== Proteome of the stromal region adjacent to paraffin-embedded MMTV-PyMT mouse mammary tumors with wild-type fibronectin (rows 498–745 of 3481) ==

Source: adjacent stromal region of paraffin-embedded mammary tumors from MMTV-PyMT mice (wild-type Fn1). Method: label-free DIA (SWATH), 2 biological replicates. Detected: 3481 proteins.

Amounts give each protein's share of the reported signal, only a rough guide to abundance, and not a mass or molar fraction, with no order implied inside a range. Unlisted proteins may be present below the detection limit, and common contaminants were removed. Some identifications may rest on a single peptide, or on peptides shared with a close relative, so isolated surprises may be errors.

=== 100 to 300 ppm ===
- Abpbg27 (ABPBG27) [A0A7H1MFN9]
- Actr2 (Actin-related protein 2) [P61161]
- Adgb (Androglobin) [G3UZ78]
- Ak2 (Adenylate kinase 2, mitochondrial) [Q9WTP6]
- Akr1b1 (Aldo-keto reductase family 1 member B1) [P45376]
- Alpl (Alkaline phosphatase, tissue-nonspecific isozyme) [P09242]
- Alyref (THO complex subunit 4) [O08583]
- Anxa11 (Annexin A11) [P97384]
- Ap2s1 (AP-2 complex subunit sigma) [P62743]
- Apoe (Apolipoprotein E) [P08226]
- Apom (Apolipoprotein M) [Q9Z1R3]
- Arf5 (ADP-ribosylation factor 5) [P84084]
- Ass1 (Argininosuccinate synthase) [P16460]
- Atox1 (Copper transport protein ATOX1) [O08997]
- Atp1a1 (Sodium/potassium-transporting ATPase subunit alpha-1) [Q8VDN2]
- Atp1b3 (Sodium/potassium-transporting ATPase subunit beta-3) [P97370]
- Atp5f1c (ATP synthase F(1) complex subunit gamma, mitochondrial) [Q91VR2]
- Atp5f1e (ATP synthase F(1) complex subunit epsilon, mitochondrial) [P56382]
- Atp5mg (ATP synthase F(0) complex subunit g, mitochondrial) [Q9CPQ8]
- Atp5pb (ATP synthase peripheral stalk subunit b, mitochondrial) [Q9CQQ7]
- C1qb (Complement C1q subcomponent subunit B) [P14106]
- Capg (Macrophage-capping protein) [P24452]
- Capza2 (F-actin-capping protein subunit alpha-2) [P47754]
- Cavin1 (Caveolae-associated protein 1) [O54724]
- Cbr1 (Carbonyl reductase [NADPH] 1) [P48758]
- Cd36 (Platelet glycoprotein 4) [Q08857]
- Cdc42 (Cell division control protein 42 homolog) [P60766]
- Cfi (Complement factor I) [Q61129]
- Ckap4 (Cytoskeleton-associated protein 4) [Q8BMK4]
- Cndp2 (Cytosolic non-specific dipeptidase) [Q9D1A2]
- Cnn1 (Calponin-1) [Q08091]
- Col4a2 (Collagen alpha-2(IV) chain) [P08122]
- Cox6c (Cytochrome c oxidase subunit 6C) [Q9CPQ1]
- Crocc (Rootletin) [Q8CJ40]
- Cstb (Cystatin-B) [Q62426]
- Ctsc (Dipeptidyl peptidase 1) [P97821]
- Cttn (Src substrate cortactin) [Q60598]
- Cyb5r3 (NADH-cytochrome b5 reductase 3) [Q9DCN2]
- Dars1 (Aspartate--tRNA ligase, cytoplasmic) [Q922B2]
- Dcaf10 (DDB1- and CUL4-associated factor 10) [A2AKB9]
- Ddt (D-dopachrome decarboxylase) [O35215]
- Decr1 (2,4-dienoyl-CoA reductase [(3E)-enoyl-CoA-producing], mitochondrial) [Q9CQ62]
- Dld (Dihydrolipoyl dehydrogenase, mitochondrial) [O08749]
- Dock2 (Dedicator of cytokinesis protein 2) [Q8C3J5]
- Dynll2 (Dynein light chain 2, cytoplasmic) [Q9D0M5]
- Efhd2 (EF-hand domain-containing protein D2) [Q9D8Y0]
- Eif4b (Eukaryotic translation initiation factor 4B) [Q8BGD9]
- Elavl1 (ELAV-like protein 1) [P70372]
- Etfb (Electron transfer flavoprotein subunit beta) [Q9DCW4]
- F2 (Prothrombin) [P19221]
- Fabp5 (Fatty acid-binding protein 5) [Q05816]
- Fah (Fumarylacetoacetase) [P35505]
- Fh (Fumarate hydratase, mitochondrial) [P97807]
- Gm4841 (IRG-type G domain-containing protein) [B9EKG5]
- Gpd1 (Glycerol-3-phosphate dehydrogenase [NAD(+)], cytoplasmic) [P13707]
- Gpld1 (Phosphatidylinositol-glycan-specific phospholipase D) [O70362]
- Gsto1 (Glutathione S-transferase omega-1) [O09131]
- Herc1 (HECT-type E3 ubiquitin transferase) [E9PZP8]
- Hexb (Beta-hexosaminidase subunit beta) [P20060]
- Hnrnpf (Heterogeneous nuclear ribonucleoprotein F) [Q9Z2X1]
- Hp1bp3 (Heterochromatin protein 1-binding protein 3) [Q3TEA8]
- Hsd17b10 (3-hydroxyacyl-CoA dehydrogenase type-2) [O08756]
- Hspa4 (Heat shock 70 kDa protein 4) [Q61316]
- Igfals (Insulin-like growth factor-binding protein complex acid labile subunit) [P70389]
- Igkv10-96 (Igk protein) [A1A540]
- Igkv5-39 (Immunoglobulin kappa variable 5-39) [A0A075B5M7]
- Igkv6-17 (Immunoglobulin kappa chain variable 6-17) [P01633]
- Iglv1 (Immunoglobulin lambda variable 1) [A0A075B663]
- Impa1 (Inositol monophosphatase 1) [O55023]
- Isoc1 (Isochorismatase domain-containing protein 1) [Q91V64]
- Itgb1 (Integrin beta-1) [P09055]
- Itgb6 (Integrin beta-6) [Q9Z0T9]
- Itih3 (Inter-alpha-trypsin inhibitor heavy chain H3) [Q61704]
- Lap3 (Cytosol aminopeptidase) [Q9CPY7]
- Lasp1 (LIM and SH3 domain protein 1) [Q61792]
- Lgals3 (Galectin-3) [P16110]
- Lgmn (Legumain) [O89017]
- Lsm3 (U6 snRNA-associated Sm-like protein LSm3) [P62311]
- Lsm8 (U6 snRNA-associated Sm-like protein LSm8) [Q6ZWM4]
- Lyn (Tyrosine-protein kinase Lyn) [P25911]
- Man2a1 (Alpha-mannosidase 2) [P27046]
- Me1 (NADP-dependent malic enzyme) [P06801]
- Mug5 (Predicted gene 7298) [A0A0N4SVU1]
- Mup5 (Major urinary protein 5) [P11591]
- Myh10/Myh9 (Myosin-10) [Q61879]
- Myl1 (Myosin light chain 1/3, skeletal muscle isoform) [P05977]
- Myom1 (Myomesin-1) [Q62234]
- Naca (Nascent polypeptide-associated complex subunit alpha, muscle-specific form) [P70670]
- Ndufa13 (NADH dehydrogenase [ubiquinone] 1 alpha subcomplex subunit 13) [Q9ERS2]
- Nherf1 (Na(+)/H(+) exchange regulatory cofactor NHE-RF1) [P70441]
- Nsfl1c (NSFL1 cofactor p47) [Q9CZ44]
- Nucb1 (Nucleobindin-1) [Q02819]
- Nucb2 (Nucleobindin-2) [P81117]
- Ogn (Mimecan) [Q62000]
- Otub1 (Ubiquitin thioesterase OTUB1) [Q7TQI3]
- Pafah1b1 (Platelet-activating factor acetylhydrolase IB subunit beta) [P63005]
- Pafah1b2 (Platelet-activating factor acetylhydrolase IB subunit alpha2) [Q61206]
- Pcnt (Pericentrin) [P48725]
- Pgls (6-phosphogluconolactonase) [Q9CQ60]
- Prdx3 (Thioredoxin-dependent peroxide reductase, mitochondrial) [P20108]
- Prune2 (Protein prune homolog 2) [Q52KR3]
- Psma2 (Proteasome subunit alpha type-2) [P49722]
- Psma3 (Proteasome subunit alpha type-3) [O70435]
- Psma6 (Proteasome subunit alpha type-6) [Q9QUM9]
- Psmb3 (Proteasome subunit beta type-3) [Q9R1P1]
- Psmb6 (Proteasome subunit beta type-6) [Q60692]
- Ptbp2 (Polypyrimidine tract-binding protein 2) [Q91Z31]
- Pxdn (Peroxidasin homolog) [Q3UQ28]
- Rab2a (Ras-related protein Rab-2A) [P53994]
- Rab6a (Ras-related protein Rab-6A) [P35279]
- Rala/Ralb (Ras-related protein Ral-A) [P63321]
- Rbp1 (Retinol-binding protein 1) [Q00915]
- Rbp4 (Retinol-binding protein 4) [Q00724]
- Rida (2-iminobutanoate/2-iminopropanoate deaminase) [P52760]
- Rpl28 (Large ribosomal subunit protein eL28) [P41105]
- Rpl36 (Large ribosomal subunit protein eL36) [P47964]
- Rplp2 (Large ribosomal subunit protein P2) [P99027]
- Rpn1 (Dolichyl-diphosphooligosaccharide--protein glycosyltransferase subunit 1) [Q91YQ5]
- Rpn2 (Dolichyl-diphosphooligosaccharide--protein glycosyltransferase subunit 2) [Q9DBG6]
- Rps24 (Small ribosomal subunit protein eS24) [P62849]
- Sap18 (Histone deacetylase complex subunit SAP18) [O55128]
- Scp2 (Sterol carrier protein 2) [P32020]
- Sec11a (Signal peptidase complex catalytic subunit SEC11A) [Q9R0P6]
- Septin7 (Septin-7) [O55131]
- Serpinb5 (Serpin B5) [P70124]
- Serpinb6 (Serpin B6) [Q60854]
- Serpind1 (Heparin cofactor 2) [P49182]
- Serpinf2 (Alpha-2-antiplasmin) [Q61247]
- Sh3bgrl (Adapter Sh3bgrl) [Q9JJU8]
- Sh3bgrl3 (SH3 domain-binding glutamic acid-rich-like protein 3) [Q91VW3]
- Spr (Sepiapterin reductase) [Q64105]
- Ssb (Lupus La protein homolog) [P32067]
- St13 (Hsc70-interacting protein) [Q99L47]
- Tapbp (Tapasin) [Q9R233]
- Tgfbi (Transforming growth factor-beta-induced protein ig-h3) [P82198]
- Tmed10 (Transmembrane emp24 domain-containing protein 10) [Q9D1D4]
- Tpd52l2 (Tumor protein D54) [Q9CYZ2]
- Tpt1 (Translationally-controlled tumor protein) [P63028]
- Txndc5 (Thioredoxin domain-containing protein 5) [Q91W90]
- Ube2d3 (Ubiquitin-conjugating enzyme E2 D3) [P61079]
- Ube2l3 (Ubiquitin-conjugating enzyme E2 L3) [P68037]
- Ufm1 (Ubiquitin-fold modifier 1) [P61961]
- Uqcrq (Cytochrome b-c1 complex subunit 8) [Q9CQ69]
- Vtn (Vitronectin) [P29788]
- Vwa5a (von Willebrand factor A domain-containing protein 5A) [Q99KC8]
- Ywhah (14-3-3 protein eta) [P68510]
- Znf706 (Zinc finger protein 706) [Q9D115]

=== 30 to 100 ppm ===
- Abhd14b (Putative protein-lysine deacylase ABHD14B) [Q8VCR7]
- Acadl (Long-chain specific acyl-CoA dehydrogenase, mitochondrial) [P51174]
- Acat1 (Acetyl-CoA acetyltransferase, mitochondrial) [Q8QZT1]
- Acly (ATP-citrate synthase) [Q91V92]
- Ak3 (GTP:AMP phosphotransferase AK3, mitochondrial) [Q9WTP7]
- Akr1a1 (Aldo-keto reductase family 1 member A1) [Q9JII6]
- Aldh7a1 (Alpha-aminoadipic semialdehyde dehydrogenase) [Q9DBF1]
- Alg13 (UDP-N-acetylglucosamine transferase subunit ALG13) [E9Q161]
- Anxa4 (Annexin A4) [P97429]
- Ap2m1 (AP-2 complex subunit mu) [P84091]
- Apex1 (DNA repair nuclease/redox regulator APEX1) [P28352]
- Aspn (Asporin) [Q99MQ4]
- Atp6v1a (V-type proton ATPase catalytic subunit A) [P50516]
- Btf3l4 (Transcription factor BTF3 homolog 4) [Q9CQH7]
- Capns1 (Calpain small subunit 1) [O88456]
- Cat (Catalase) [P24270]
- Cct4 (T-complex protein 1 subunit delta) [P80315]
- Cct6a (T-complex protein 1 subunit zeta) [P80317]
- Cct8 (T-complex protein 1 subunit theta) [P42932]
- Cnpy2 (Protein canopy homolog 2) [Q9QXT0]
- Cox4i1 (Cytochrome c oxidase subunit 4 isoform 1, mitochondrial) [P19783]
- Cox5b (Cytochrome c oxidase subunit 5B, mitochondrial) [P19536]
- Ctbp1/Ctbp2 (C-terminal-binding protein 1) [O88712]
- Dlat (Dihydrolipoyllysine-residue acetyltransferase component of pyruvate dehydrogenase complex, mitochondrial) [Q8BMF4]
- Dmbt1 (Scavenger receptor cysteine-rich domain-containing protein DMBT1) [Q60997]
- Dnajc13 (DnaJ heat shock protein family (Hsp40) member C13) [D4AFX7]
- Eif2s1 (Eukaryotic translation initiation factor 2 subunit 1) [Q6ZWX6]
- Elob (Elongin-B) [P62869]
- Eml5 (Echinoderm microtubule-associated protein-like 5) [Q8BQM8]
- Ephx1 (Epoxide hydrolase 1) [Q9D379]
- Erp44 (Endoplasmic reticulum resident protein 44) [Q9D1Q6]
- Fbn1 (Fibrillin-1) [Q61554]
- Fkbp2 (Peptidyl-prolyl cis-trans isomerase FKBP2) [P45878]
- Gpi (Glucose-6-phosphate isomerase) [P06745]
- Grhpr (Glyoxylate reductase/hydroxypyruvate reductase) [Q91Z53]
- Gsta3 (Glutathione S-transferase A3) [P30115]
- Gstz1 (Maleylacetoacetate isomerase) [Q9WVL0]
- H2-K1 (H-2 class I histocompatibility antigen, K-B alpha chain) [P01901]
- Hadhb (Trifunctional enzyme subunit beta, mitochondrial) [Q99JY0]
- Hdgf (Hepatoma-derived growth factor) [P51859]
- Hnrnpl (Heterogeneous nuclear ribonucleoprotein L) [Q8R081]
- Hspa9 (Stress-70 protein, mitochondrial) [P38647]
- Ilf2 (Interleukin enhancer-binding factor 2) [Q9CXY6]
- Iqgap1 (Ras GTPase-activating-like protein IQGAP1) [Q9JKF1]
- Itga6 (Integrin alpha-6) [Q61739]
- Kalrn (Kalirin) [A2CG49]
- Khdrbs1 (KH domain-containing, RNA-binding, signal transduction-associated protein 1) [Q60749]
- Khsrp (Far upstream element-binding protein 2) [Q3U0V1]
- Lamp1 (Lysosome-associated membrane glycoprotein 1) [P11438]
- Leg1 (Protein LEG1 homolog) [Q8C6C9]
- M6pr (Cation-dependent mannose-6-phosphate receptor) [P24668]
- Mydgf (Myeloid-derived growth factor) [Q9CPT4]
- Myh11/Myh9 (Myosin-11) [O08638]
- Nans (N-acetylneuraminate-9-phosphate synthase) [Q99J77]
- Ngp (Neutrophilic granule protein) [O08692]
- Nid1 (Nidogen-1) [P10493]
- Pafah1b3 (Platelet-activating factor acetylhydrolase IB subunit alpha1) [Q61205]
- Pfkl (ATP-dependent 6-phosphofructokinase, liver type) [P12382]
- Pgm1 (Phosphoglucomutase-1) [Q9D0F9]
- Ppa1 (Inorganic pyrophosphatase) [Q9D819]
- Ppic (Peptidyl-prolyl cis-trans isomerase C) [P30412]
- Ppp2cb/Ppp2ca (Serine/threonine-protein phosphatase 2A catalytic subunit beta isoform) [P62715]
- Prkcsh (Glucosidase 2 subunit beta) [O08795]
- Prss33 (Serine protease 33) [Q80WM7]
- Psap (Prosaposin) [Q61207]
- Psma5 (Proteasome subunit alpha type-5) [Q9Z2U1]
- Psmb8 (Proteasome subunit beta type-8) [P28063]
- Psme2 (Proteasome activator complex subunit 2) [P97372]
- Rab10 (Ras-related protein Rab-10) [P61027]
- Rad23b (UV excision repair protein RAD23 homolog B) [P54728]
- Raly (RNA-binding protein Raly) [Q64012]
- Rcc2 (Protein RCC2) [Q8BK67]
- Rnh1 (Ribonuclease inhibitor) [Q91VI7]
- Rpl36a (Large ribosomal subunit protein eL42) [P83882]
- Rpl38 (Large ribosomal subunit protein eL38) [Q9JJI8]
- Rpl9 (Large ribosomal subunit protein uL6) [P51410]
- Rrbp1 (Ribosome-binding protein 1) [Q99PL5]
- S100a10 (Protein S100-A10) [P08207]
- Samhd1 (Deoxynucleoside triphosphate triphosphohydrolase SAMHD1) [Q60710]
- Sar1a/Sar1b (Small COPII coat GTPase SAR1A) [P36536]
- Sdhb (Succinate dehydrogenase [ubiquinone] iron-sulfur subunit, mitochondrial) [Q9CQA3]
- Slc25a3 (Solute carrier family 25 member 3) [Q8VEM8]
- Slc3a2 (Amino acid transporter heavy chain SLC3A2) [P10852]
- Snd1 (Staphylococcal nuclease domain-containing protein 1) [Q78PY7]
- Snrnp70 (U1 small nuclear ribonucleoprotein 70 kDa) [Q62376]
- Snrpd2 (Small nuclear ribonucleoprotein Sm D2) [P62317]
- Sri (Sorcin) [Q6P069]
- Stip1 (Stress-induced-phosphoprotein 1) [Q60864]
- Stmn1/Stmn2 (Stathmin) [P54227]
- Tnc (Tenascin) [Q80YX1]
- Tpm2 (Tropomyosin beta chain) [P58774]
- Tpm4 (Tropomyosin alpha-4 chain) [Q6IRU2]
- Tubb6/Tubb3 (Tubulin beta-6 chain) [Q922F4]
- U2af2 (Splicing factor U2AF 65 kDa subunit) [P26369]
- Ufc1 (Ubiquitin-fold modifier-conjugating enzyme 1) [Q9CR09]
- Uqcrb (Cytochrome b-c1 complex subunit 7) [Q9D855]
- Uqcrc2 (Cytochrome b-c1 complex subunit 2, mitochondrial) [Q9DB77]
- Vars1 (Valine--tRNA ligase) [Q9Z1Q9]
- Vat1 (Synaptic vesicle membrane protein VAT-1 homolog) [Q62465]
- Vcl (Vinculin) [Q64727]
- Vps29 (Vacuolar protein sorting-associated protein 29) [Q9QZ88]